# Human blood plasma proteome from healthy adults at one sampling time of a 24-hour series (1 to 263 of 527)

Blood plasma was drawn from healthy adults every three hours across a day under controlled conditions to study how plasma protein levels follow a daily rhythm. This page covers plasma taken at the ninth sampling point on the first day. The plasma was digested directly without depleting abundant proteins, so the measurable range is dominated by the most plentiful circulating proteins.

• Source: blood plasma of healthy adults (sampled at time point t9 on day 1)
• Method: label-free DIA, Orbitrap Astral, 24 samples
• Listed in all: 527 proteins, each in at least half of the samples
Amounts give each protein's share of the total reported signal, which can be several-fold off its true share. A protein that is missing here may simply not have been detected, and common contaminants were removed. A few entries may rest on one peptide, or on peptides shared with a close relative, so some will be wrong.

gene,amount (ppm),found_in
ALB,170000,24/24
IGHG1,100000,24/24
APOA1,70000,24/24
TF,48000,24/24
APOA2,42000,24/24
IGKC,42000,24/24
SERPINA1,39000,24/24
IGHA1,38000,24/24
HP,26000,24/24
IGHG2,25000,24/24
IGLC7,23000,24/24
ORM1,18000,24/24
A2M,18000,24/24
FGG,16000,24/24
FGB,15000,24/24
FGA,14000,24/24
HPX,13000,24/24
C3,12000,24/24
IGHM,11000,24/24
IGKV2-29,10000,24/24
AHSG,8900,24/24
APOC3,7200,24/24
IGLC3,6000,24/24
GC,5800,24/24
IGLL5,5500,24/24
SERPINC1,5200,24/24
IGKV3-11,5000,24/24
ORM2,4900,24/24
IGHV3-15,4800,24/24
APOC1,4700,24/24
APOA4,4700,24/24
SERPINA3,4400,24/24
IGHG3,4300,24/24
IGKV4-1,4000,24/24
CP,3900,24/24
CLU,3600,24/24
KNG1,3600,24/24
IGKV3-20,3600,24/24
A1BG,3500,24/24
SERPING1,3300,24/24
VTN,3200,24/24
IGHV3-7,3100,24/24
APOD,3000,24/24
ITIH4,3000,24/24
C4B,2800,24/24
IGHV3-74,2800,24/24
CFH,2800,24/24
IGKV3-7,2700,24/24
APOB,2700,24/24
ITIH2,2700,24/24
ITIH1,2600,24/24
FN1,2300,24/24
JCHAIN,2300,24/24
GSN,2200,24/24
IGHA2,2200,24/24
C4BPA,1900,24/24
CFB,1900,24/24
APOH,1900,24/24
IGLV3-9,1800,24/24
RBP4,1800,24/24
F2,1800,24/24
IGHG4,1700,24/24
AGT,1700,24/24
TTR,1700,24/24
PON1,1600,24/24
APOC2,1600,24/24
APCS,1600,24/24
PLG,1500,24/24
IGLV1-47,1500,24/24
IGKV2-24/IGKV2D-24,1400,24/24
HRG,1400,24/24
HPR,1400,24/24
SERPINF2,1400,24/24
C1QA,1400,24/24
IGHV6-1,1400,24/24
IGLV7-46,1300,24/24
AMBP,1200,24/24
IGKV1-17,1200,24/24
APOE,1200,24/24
SERPIND1,1200,24/24
SAA4,1200,24/24
IGKV3D-20,1200,24/24
AFM,1000,24/24
APOM,980,24/24
IGLV1-51,930,24/24
IGLV3-25,930,24/24
PON3,910,24/24
C5,880,24/24
IGHV4-59,870,24/24
C1QC,870,24/24
IGKV1-5,860,24/24
C9,860,24/24
C1QB,850,24/24
APOL1,830,24/24
PGLYRP2,810,24/24
CD5L,760,24/24
C1S,710,24/24
IGLV3-21,700,24/24
SERPINA6,690,24/24
IGKV2-28/IGKV2D-28,680,24/24
CFHR2,630,24/24
IGLV3-16,630,24/24
LUM,610,24/24
LRG1,600,24/24
IGLV8-61,590,23/24
IGHV2-70D,590,24/24
IGKV3D-15,580,24/24
SERPINF1,570,24/24
AZGP1,570,24/24
IGHV5-10-1,560,24/24
IGLV2-8,520,24/24
CFI,470,24/24
F12,460,24/24
SERPINA4,450,24/24
C1RL,430,24/24
C6,420,24/24
IGHV3-49,400,24/24
C4A,400,24/24
KLKB1,400,24/24
IGHV5-51,400,24/24
PROS1,400,24/24
IGLV1-40,360,24/24
C8A,350,24/24
CPN2,350,24/24
C1R,340,24/24
IGHD,340,24/24
IGLV3-19,330,24/24
IGHV2-26,320,24/24
IGKV1D-33/IGKV1-33,320,24/24
IGHV3-33,310,24/24
GPX3,310,24/24
C7,300,24/24
APOF,290,24/24
IGHV3-23,280,24/24
FCN3,280,24/24
IGLV2-18,270,24/24
SERPINA7,260,24/24
IGFALS,260,24/24
CLEC3B,260,24/24
IGLV2-14,250,24/24
IGLV2-11,250,24/24
IGKJ1,250,24/24
C2,250,24/24
ACTB,250,24/24
PPBP,250,24/24
C8G,240,24/24
IGKV1-39/IGKV1D-39,240,24/24
F13B,240,24/24
C4BPB,230,24/24
IGHV3-64D,230,24/24
ITIH3,220,24/24
FBLN1,220,24/24
IGHV3-38,210,24/24
LPA,200,24/24
IGLV3-1,190,24/24
SELENOP,190,24/24
HABP2,190,24/24
IGHV3-38-3,180,24/24
CPB2,180,24/24
IGKV1-6,180,24/24
IGLV9-49,180,24/24
F10,180,24/24
ATRN,180,24/24
C8B,180,24/24
IGHV1-2,170,24/24
IGKV1-27,170,24/24
HBD,170,24/24
GPLD1,170,24/24
ICAM2,170,24/24
ECM1,170,24/24
IGHV4-4,170,24/24
IGHV4-28,160,24/24
IGLV6-57,150,24/24
IGHV3-72,130,24/24
ADIPOQ,130,24/24
FETUB,130,24/24
IGLV5-45,130,24/24
PRDX2,120,24/24
IGLV3-10,120,24/24
FLNA,120,24/24
IGLV2-23,120,22/24
CA1,120,24/24
CPN1,120,24/24
ACTA1,120,23/24
LCAT,120,24/24
IGFBP3,110,24/24
IGHV1-69,110,24/24
IGHV3-9,110,24/24
HGFAC,110,24/24
IGKV6-21,100,24/24
BTD,99,24/24
B2M,97,24/24
PROC,95,24/24
LGALS3BP,95,24/24
IGKV2-40/IGKV2D-40,95,24/24
APOC4,94,24/24
IGHV1-8,94,24/24
CNDP1,91,24/24
IGKV1-8,90,24/24
SELL,85,24/24
MST1,85,24/24
IGKV1-16,84,24/24
IGHV3-73,84,24/24
CD44,80,24/24
SERPINA5,79,24/24
BCHE,77,24/24
LYZ,73,24/24
CFD,72,24/24
MASP1,71,24/24
PROZ,68,24/24
SERPINA10,66,24/24
IGKV1D-16,64,24/24
F9,63,24/24
FCN2,62,24/24
PF4V1,61,24/24
IGHV3-35,60,19/24
CFHR4,59,24/24
MBL2,59,24/24
LBP,58,24/24
IGHV2-5,58,24/24
F5,57,24/24
HSPA5,55,24/24
PLTP,53,24/24
IGKV2D-29,51,24/24
SAA1,51,24/24
IGHV4-30-2,51,24/24
F11,50,24/24
CFHR5,49,24/24
IGHV4-34,47,24/24
MASP2,46,24/24
TGFBI,46,24/24
F13A1,45,24/24
PI16,45,24/24
CD14,45,24/24
CFP,43,24/24
IGHV1-18,42,24/24
IGHV1-3,40,23/24
IGKV2-30,40,24/24
CST3,39,24/24
IGLL1,39,24/24
CDH5,38,24/24
IL1RAP,38,24/24
GP1BA,38,24/24
IGKV6D-41,37,24/24
COMP,35,24/24
QSOX1,34,24/24
IGHV3-43,33,20/24
IGF1,33,24/24
IGLV7-43,32,24/24
IGKV1D-13/IGKV1-13,32,24/24
PRG4,32,24/24
CRISP3,32,24/24
SAA2,31,24/24
VCL,31,24/24
EFEMP1,30,24/24
CETP,30,24/24
IGHV3-64,29,24/24
FCGBP,29,24/24
SHBG,28,24/24
PCYOX1,27,24/24
IGLV4-69,27,24/24
FCGR3B,26,19/24
PIGR,26,24/24

Albumin, immunoglobulins, apolipoproteins A-I and A-II, transferrin and acute-phase proteins such as alpha-1-antitrypsin and haptoglobin lead the list, as expected for undepleted plasma. Platelet basic protein reflects platelet-derived material. Tissue-leakage proteins such as cadherin-5 and tenascin sit near the detection floor.